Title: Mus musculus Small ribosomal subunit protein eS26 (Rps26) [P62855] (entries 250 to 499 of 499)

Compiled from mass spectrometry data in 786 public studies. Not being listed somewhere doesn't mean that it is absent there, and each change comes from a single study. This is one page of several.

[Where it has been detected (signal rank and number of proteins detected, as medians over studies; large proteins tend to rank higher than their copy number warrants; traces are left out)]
hippocampal graft (Homo sapiens with Mus musculus)	#1500 of 7600 (1 study)
hematopoietic stem cells	#640 of 1400 (2 studies, 600 to 690)
circle of Willis	#1100 of 4000 (1 study)
retina	#1100 of 3800 (12 studies, middle half 700 to 1400)
TtT/GF cells	#780 of 2000 (1 study)
bone marrow neutrophils	#1100 of 4000 (3 studies, 580 to 1500)
triceps brachii muscle	#820 of 2000 (1 study)
KPK cells	#1100 of 3700 (1 study)
tibialis anterior muscle	#820 of 2000 (3 studies, 310 to 1200)
cortical neurons (Mus musculus with West Nile virus)	#1300 of 4800 (1 study)
1-cell embryo	#850 of 2000 (2 studies, 560 to 1100)
cochlea	#740 of 1500 (1 study)
intestinal smooth muscle	#610 of 960 (1 study)
aortic root	#970 of 2400 (1 study)
colon epithelial cells	#1400 of 4700 (5 studies, 350 to 2500)
hippocampal slice culture	#860 of 1800 (1 study)
brain	#1500 of 5200 (38 studies, middle half 800 to 2300)
cortico-hippocampal neurons	#1300 of 3800 (1 study)
cortical projection neurons	#780 of 1400 (1 study)
lens fiber cells	#990 of 2300 (1 study)
kidney cortex	#880 of 1800 (1 study)
small mesenteric artery	#690 of 1100 (1 study)
4-cell embryo	#950 of 2000 (3 studies, 820 to 1300)
primary hepatocytes	#1500 of 4900 (2 studies, 550 to 2400)
motor cortex	#960 of 2100 (1 study)
activated CD4+ T cells	#1400 of 4600 (2 studies, 1000 to 1800)
Hoxb8-FL cells	#1100 of 2600 (1 study)
sublingual gland	#1300 of 3900 (1 study)
blood basophils	#1300 of 3700 (1 study)
heart left ventricle	#1500 of 4600 (4 studies, 820 to 2200)
tendon	#770 of 1200 (2 studies, 130 to 1400)
astrocytes	#1800 of 6800 (2 studies, 1600 to 2000)
late 2-cell embryo	#1600 of 5200 (2 studies, 1500 to 1700)
NCU10K cells	#1300 of 3600 (1 study)
midbrain	#1600 of 5100 (1 study)
hippocampus	#1400 of 4100 (35 studies, middle half 970 to 1600)
lacrimal gland	#860 of 1500 (1 study)
middle cerebral artery	#740 of 1100 (1 study)
peritoneal mast cells	#1600 of 4700 (1 study)
olfactory bulb	#1400 of 3600 (3 studies, 1300 to 2400)
spinal cord neural stem cells	#1700 of 5400 (1 study)
alveolar type 2 cells	#1500 of 3700 (1 study)
lung neutrophils	#1500 of 4000 (2 studies, 1200 to 1800)
prefrontal cortex	#1900 of 6200 (3 studies, 1400 to 3900)
Pfa1 cells	#1600 of 4100 (1 study)
NSC-34 cells	#1900 of 6300 (1 study)
frontal cortex	#1800 of 5400 (2 studies, 1400 to 2300)
lung fibroblasts	#2100 of 7100 (1 study)
flexor digitorum brevis muscle	#1000 of 1700 (1 study)
skin fibroblasts	#1800 of 5400 (1 study)
Th2 cells	#2100 of 7200 (2 studies, 940 to 3300)
heart infarct border zone	#1400 of 2900 (1 study)
Th17 cells	#1700 of 4600 (2 studies, 190 to 3300)
striatum	#1900 of 5400 (8 studies, middle half 1300 to 2000)
muscle	#1600 of 3500 (2 studies, 1500 to 1600)
extensor digitorum longus muscle	#1500 of 3400 (2 studies, 910 to 2200)
cortex	#1400 of 2500 (3 studies, 880 to 1800)
rectus femoris muscle	#1400 of 2700 (1 study)
diaphragm	#2100 of 6100 (1 study)
LLC cells	#2100 of 5500 (1 study)
corpus callosum	#2000 of 5100 (2 studies, 1700 to 2400)
synovial fluid	#1300 of 2000 (1 study)
pancreatic cancer organoids	#2100 of 5100 (1 study)
renal proximal tubule cells	#1300 of 2000 (1 study)
B16 cells	#2200 of 5600 (1 study)
forebrain	#2000 of 4700 (2 studies, 1000 to 3100)
full-grown oocytes	#1400 of 2200 (1 study)
oocytes and preimplantation embryos	#1600 of 2600 (1 study)
cortical astrocytes	#2600 of 6500 (1 study)
liver endothelial cells	#2100 of 4100 (1 study)
peripheral nerve	#1800 of 2900 (1 study)
nucleus pulposus	#2100 of 4300 (1 study)
nucleus accumbens	#2400 of 5400 (1 study)
colon epithelium (Mus musculus with Citrobacter rodentium)	#2600 of 6300 (1 study)
thalamus	#3300 of 8800 (1 study)
sperm	#2500 of 4600 (2 studies, 2100 to 2900)
embryo head	#3300 of 7400 (1 study)
MIN6 cells	#2800 of 5600 (2 studies, 1000 to 4700)
ventral tegmental area	#2200 of 3200 (1 study)
kidney glomerulus	#4800 of 8800 (1 study)
hepatoma cells	#4800 of 8600 (1 study)

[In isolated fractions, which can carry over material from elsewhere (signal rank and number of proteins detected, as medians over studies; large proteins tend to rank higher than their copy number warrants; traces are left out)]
hepatic stellate cells, cytosol	#44 of 3100 (1 study)
RAW264.7 cells, exosomes	#30 of 790 (1 study)
neocortex, polysomes	#51 of 2000 (1 study)
C2C12 cells, cytoplasm	#100 of 6900 (1 study)
frontal cortex, synaptosomes	#78 of 3000 (1 study)
neocortex, 80S ribosomes	#71 of 2200 (1 study)
cancer-associated fibroblasts, culture medium	#100 of 3400 (1 study)
embryonic stem cells, mitotic chromosomes	#100 of 3100 (1 study)
mesothelial cells, cytosol	#130 of 4200 (1 study)
small intestinal epithelial cells, cytosol	#140 of 4900 (1 study)
brain microvessels, microvascular fragments	#220 of 9100 (1 study)
hepatic stellate cells, membranes	#160 of 3900 (1 study)
thymus, ribosomes	#39 of 230 (1 study)
B16-F10 cells, protein aggregates	#99 of 1400 (1 study)
liver, nuclear extract	#220 of 6500 (1 study)
pluripotent stem cells, chromatin	#200 of 5600 (1 study)
Engelbreth-Holm-Swarm sarcoma, extracellular matrix	#120 of 1600 (1 study)
brown adipocytes, mitochondria	#170 of 3200 (1 study)
Neuro-2a cells, soluble fraction	#110 of 1300 (1 study)
GT1-7 cells, light organelle pellet	#180 of 3500 (1 study)
small intestinal epithelial cells, membranes	#250 of 6400 (1 study)
forebrain, ribosome-enriched fraction	#64 of 400 (1 study)
Matrigel, extracellular matrix	#69 of 460 (1 study)
embryonic stem cells, nucleus	#240 of 5400 (2 studies, 170 to 310)
C2C12 cells, nucleus	#250 of 5800 (1 study)
macrophages, ribosomes	#130 of 1400 (1 study)
kidney, nuclear extract	#290 of 7200 (1 study)
embryonic stem cells, acid-extracted histones	#120 of 1200 (1 study)
embryonic tissues, ribosomes	#94 of 570 (1 study)
induced regulatory T cells, cell surface	#220 of 2400 (1 study)
GT1-7 cells, mitochondria	#280 of 3400 (1 study)
J774 macrophages, light membranes	#260 of 3100 (1 study)
embryonic stem cells, ribosome-associated proteins	#130 of 730 (1 study)
bone marrow-derived dendritic cells, phagosomes	#240 of 2300 (1 study)
cortical neurons, membranes	#230 of 2100 (1 study)
liver, membranes	#290 of 3500 (1 study)
mesothelial cells, membranes	#390 of 6000 (1 study)
C2C12 cells, extracellular vesicles	#120 of 540 (1 study)
splenic dendritic cells, intracellular compartment	#190 of 1500 (1 study)
skeletal muscle, insoluble fraction	#210 of 1800 (1 study)
bone marrow, cytoplasm	#440 of 7300 (1 study)
cortical neuron soma, soma	#400 of 5800 (1 study)
cerebral cortex, cytosol	#480 of 8200 (1 study)
embryonic stem cells, cytosol	#320 of 3300 (1 study)
hippocampus, cytosol	#490 of 7800 (1 study)
dental epithelium, nucleus	#250 of 2000 (1 study)
lung, nuclear extract	#500 of 7400 (1 study)
embryonic stem cells, ribosome pellet	#160 of 730 (1 study)
pancreatic ductal adenocarcinoma cells, integrin adhesion complexes	#120 of 420 (1 study)
tail tendon, soluble fraction	#320 of 2600 (1 study)
inferior colliculus, synaptosome-enriched P2 fraction	#450 of 4700 (1 study)
retina, membranes	#340 of 2600 (2 studies, 300 to 380)
gonadal white adipocytes, culture medium	#550 of 6900 (1 study)
liver, mitochondria	#330 of 2500 (2 studies, 260 to 400)
cytotoxic T cells, culture medium	#210 of 1000 (1 study)
pachytene/diplotene/diakinesis spermatocytes, chromatin	#320 of 2000 (1 study)
RAW264.7 cells, culture medium	#190 of 680 (1 study)
iKras PDAC cells, RNA-bound proteins (OOPS interface)	#340 of 2200 (1 study)
brain endothelial cells, extracellular vesicles	#540 of 4900 (1 study)
Neuro-2a cells, insoluble fraction	#230 of 800 (1 study)
RAW264.7 cells, extracellular vesicles	#260 of 930 (1 study)
iKras PDAC cells, OOPS organic phase	#440 of 2600 (1 study)
embryonic stem cells, chromatin	#600 of 4900 (2 studies, 450 to 750)
cytotoxic T cells, extracellular vesicles	#340 of 1500 (1 study)
T-cell blasts, exosomes	#500 of 3100 (1 study)
brain, nucleus	#500 of 3100 (1 study)
heart, membranes	#480 of 2700 (1 study)
splenic dendritic cells, plasma membrane	#350 of 1400 (1 study)
brain, pericentric heterochromatin	#520 of 2800 (1 study)
cultured cancer cell lines, extracellular vesicles	#380 of 1400 (1 study)
pancreas, extracellular matrix-enriched fraction	#360 of 1200 (1 study)
testis, 80S ribosomes	#380 of 1300 (1 study)
B16-F10 cells, extracellular vesicles	#420 of 1500 (1 study)
brain, extracellular vesicles	#530 of 2300 (2 studies, 170 to 890)
liver, cytoplasm	#920 of 6600 (1 study)
heart, decellularized extracellular matrix	#580 of 2600 (1 study)
embryonic fibroblasts, membranes	#720 of 3700 (1 study)
hippocampus, P2 membrane fraction	#630 of 2900 (1 study)
liver, nucleus	#640 of 2800 (1 study)
T-cell blasts, T-cell immunological synaptosomes	#720 of 3300 (1 study)
liver, pericentric heterochromatin	#600 of 2100 (1 study)
embryonic fibroblasts, cytoplasm	#590 of 2000 (1 study)
cerebral cortex, synaptosomes	#1200 of 8100 (1 study)
pancreas, soluble fraction	#900 of 4000 (1 study)
liver, post-nuclear supernatant	#890 of 3800 (1 study)
hippocampus, synaptosomes	#1200 of 6600 (2 studies, 1100 to 1300)
retina photoreceptor segments, photoreceptor segments	#810 of 3000 (1 study)
hippocampus, synaptic membranes	#840 of 2900 (1 study)
bone marrow, membranes	#1500 of 8500 (1 study)
prefrontal cortex, synaptic membranes	#890 of 3100 (1 study)
bone marrow neutrophils, neutrophil extracellular traps	#1100 of 4600 (1 study)
epiblast stem cells, chromatin	#1200 of 4000 (1 study)
heart left ventricle, soluble fraction	#1500 of 5500 (1 study)

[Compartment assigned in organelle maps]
ribosome	kidney, liver, tibialis anterior muscle

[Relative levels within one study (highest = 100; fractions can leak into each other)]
blastocyst 100, morula 25, germinal vesicle oocytes 19, metaphase II oocytes 19, down to 4-cell embryo 8
liver 100, kidney 46, brain 24
intestinal crypt (Paneth cell-enriched) 100, intestinal villus 36, intestinal smooth muscle 6
thymus 100, spleen 86, lung 45, kidney 19
morula 100, blastocyst 55, 8-cell embryo 40, MII oocytes 24, down to late 2-cell embryo 10
liver 100, kidney 41, brain 40
paw skin 100, dorsal root ganglion 67, dorsal spinal cord 24, sciatic nerve 14
fractions of neural stem cells: cytosol 100, whole 50, nucleus 26
fractions of 4T1 cells: small extracellular vesicles 100, 2800 g pellet 89, large extracellular vesicles 60, blebbisomes 24, down to motile vesicles 5

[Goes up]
high-fat diet vs regular chow diet, 6 months — aorta of Ldlr-deficient mice — 1.9× (n=4)
LPS + IL-4 stimulation vs naive — primary B cells from mouse lymph nodes, activated in culture — 2.7× (n=3)
activated vs naive — primary B cells from mouse lymph nodes — 2.8× (n=3)
LPS and IL-4 (24 h) vs naive — CD19+ B cells sorted from lymph nodes of adult C57BL/6 mice — 2.2× (n=3)
TLR9 ligand added vs none, in Rock1 knockout B cells stimulated with anti-IgM and anti-CD40 — splenic CD23+ B cells from mice, purified and stimulated in vitro — 1.4× (n=4)
anti-CD40 (40 h) vs naive — B cells purified from lymph nodes of adult C57BL/6 mice — 1.7× (n=3)
anti-CD40 + IL-4 (40 h) vs naive — B cells purified from lymph nodes of adult C57BL/6 mice — 2.7× (n=3)
anti-IgM (40 h) vs naive — B cells purified from lymph nodes of adult C57BL/6 mice — 2.8× (n=3)
anti-IgM + anti-CD40 (40 h) vs naive — B cells purified from lymph nodes of adult C57BL/6 mice — 3.1× (n=3); this study has 2 more such comparisons
blastocyst vs full-grown oocyte — blastocysts from C57BL/6J female x PWK/PhJ male mice, cultured in vitro from 8-cell embryos vs full-grown oocytes of C57BL/6J female mice — 5.5× (n=2)
mTOR inhibitor (2 days) vs normal E4.5 — single pre-implantation mouse embryos — 2.4× (n=5)
Candida albicans infection (5 days) vs PBS injection — flow-sorted bone marrow neutrophils of adult mice — 1.7× (n=3)
repetitive mild closed head injury with vehicle vs naive uninjured — brain of adult male C57BL/6 mice — 1.7× (n=4)
CD3/CD28 stimulation for 48 h vs not stimulated, Foxk1 knockout — CD8+ T cells from wild-type mice — 2.6× (n=4)
neonatal vs normal-hearing adult — cochleae of male BALB/c mice vs cochleae of adult male BALB/c mice — quantified only in Neonate (n=3)
RAPIDASH eluate vs sucrose cushion pellet — ribosome-associated proteins enriched by RAPIDASH from mouse E14 embryonic stem cells vs ribosome-containing sucrose cushion pellet from mouse E14 embryonic stem cells — 1.4× (n=3)
medium from Atg7 knockout adipocytes vs medium from wild type adipocytes, both on high-fat diet — medium conditioned for 24 h by gonadal white adipose tissue adipocytes from high-fat-diet-fed mice — 1.6× (n=4)
heterozygous Chchd10 mutant knock-in vs wild type — heart tissue of mice — 1.5× (n=4)
LPS (6 h) vs untreated — immortalized mouse macrophages (wild type) — 2× (n=3)
LPS (24 h) vs untreated — immortalized mouse macrophages (wild type) — 1.8× (n=3)
LPS (6 h) vs untreated, in MARCKS knockout cells — immortalized mouse macrophages with CRISPR MARCKS knockout — 2.3× (n=3)
LPS (24 h) vs untreated, in MARCKS knockout cells — immortalized mouse macrophages with CRISPR MARCKS knockout — 2× (n=3)
wild-type Citrobacter rodentium infection vs uninfected — intestinal epithelial cells isolated from the colon of mice — 1.4× (n=2)
Apc/Smad4 intestinal cancer cachexia vs wild-type littermates, females — liver of C57BL/6N-background mice — 1.3× (n=2)
Apc/Smad4 intestinal cancer cachexia vs wild-type littermates, males — liver of C57BL/6N-background mice — 1.3× (n=2)
SEKI melanoma xenograft cachexia vs tumour-free controls, females — liver of BALB/c nude mice — 1.4× (n=2)
lanifibranor (30 mg/kg, 21 days) vs vehicle — liver of female Lal-/- (lysosomal acid lipase-deficient) mice — 1.6× (n=4)
morula vs 8-cell embryo — mouse oocytes and pre-implantation embryos, zona pellucida removed — 2.5× (n=2)
morula vs 8-cell embryo — mouse oocytes and preimplantation embryos — 2.5× (n=3)
24 h activation with anti-CD3/CD28 vs resting, young mice — naive CD4+ T cells purified from spleens of mice — 2.1× (n=3)
24 h 2D culture of primary hepatocytes vs whole liver — primary hepatocytes isolated from liver of adult male C57BL/6NTac mice and 2D-cultured vs liver of adult male C57BL/6NTac mice — quantified only in Cultured 24 h (n=8)
ERK inhibitor (24 h) vs DMSO — primary myoblasts isolated from mouse gastrocnemius muscle and expanded in culture — 1.5× (n=3)
rd10 retinal degeneration vs wild type, both dark-reared — retina of dark-reared C57BL/6J mice at about postnatal day 37 — 1.6× (n=4)
Pkp2 conditional knockout vs control — right ventricle of mice — 1.6× (n=5)
early diplotene vs late pachytene spermatocytes — sorted male germ cells from mouse testis — 1.9× (n=3)

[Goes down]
trametinib plus nintedanib (3 days) vs untreated — secreted proteins in concentrated culture supernatant of mouse 9091 pancreatic cancer cells — 1.5× (n=3)
trametinib plus nintedanib (7 days) vs untreated — secreted proteins in concentrated culture supernatant of mouse 9091 pancreatic cancer cells — 1.5× (n=3)
4 weeks vs 1 week of age — brain of C57BL/6J mice — 1.9× (n=9)
CYLD-deficient vs wild-type, day 3 of reprogramming — mouse embryonic fibroblasts and early iPSC colonies during reprogramming with Yamanaka factors — 2.1× (n=3)
CYLD-deficient vs wild-type, day 4 of reprogramming — mouse embryonic fibroblasts and early iPSC colonies during reprogramming with Yamanaka factors — 1.6× (n=3)
Ant1 knockout vs wild type — hearts of C57BL/6J mice — quantified only in wild type (n=3)
high-fat diet vs standard diet, in wild-type mice — kidney of adult mice — 2.2× (n=4)
high-fat diet vs normal chow diet — liver of mice — 1.7× (n=8)
E15.5 vs E14 — neocortex lysate of CD-1 mice — 1.9× (n=3)
14-week-old vs 4-week-old females — sciatic nerve of C57BL/6J mice — 1.5× (n=3)

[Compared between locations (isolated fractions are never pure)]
MoVes vs small EVs — extracellular vesicles from mouse 4T1 breast cancer cells — 17× lower (n=3)
MoVes vs large EVs — extracellular vesicles from mouse 4T1 breast cancer cells — 13× lower (n=3)
brain capillary fraction vs whole brain lysate — Mus musculus — 1.7× higher (n=4)
cerebellum vs hippocampus, males — Mus musculus synaptic membranes — 1.7× lower (n=4)
dorsal spinal cord vs dorsal root ganglia — Mus musculus — 2.7× lower (n=6)
crypt region (Paneth cell-enriched) vs villi — laser-capture microdissected regions of mouse small intestine — 2.7× higher (n=3)
crypt region (Paneth cell-enriched) vs smooth muscle — laser-capture microdissected regions of mouse small intestine — 13× higher (n=3)
kidney vs brain — Mus musculus — 1.9× higher (n=2)
kidney vs liver, ZT7 — Mus musculus nuclear extract — 3.5× lower (n=3)
liver vs kidney — Mus musculus — 1.5× higher (n=4)
liver vs brain — Mus musculus — 4.2× higher (n=2)
liver vs brain — Mus musculus — 2.5× higher (n=2)
lung vs kidney — Mus musculus — 1.9× higher (n=3)
lung vs liver, ZT7 — Mus musculus nuclear extract — 6.7× lower (n=3)
lung vs liver, ZT10 — Mus musculus nuclear extract — 3.7× lower (n=3)
nucleus vs whole cell input — mouse neural stem cells — 2× lower (n=4)
nucleus vs cytosol — mouse neural stem cells — 3.9× lower (n=4)
sorted mast cells vs total peritoneal exudate cells — Mus musculus — 5.4× lower (n=6)
podocytes vs endothelial cells — Mus musculus — 1.5× lower (n=5)
preCFU-E vs preMegE, both wild type — Mus musculus — 1.6× higher (n=3)
outer nuclear layer vs photoreceptor segments, in control mice — Mus musculus — 2.2× lower (n=6)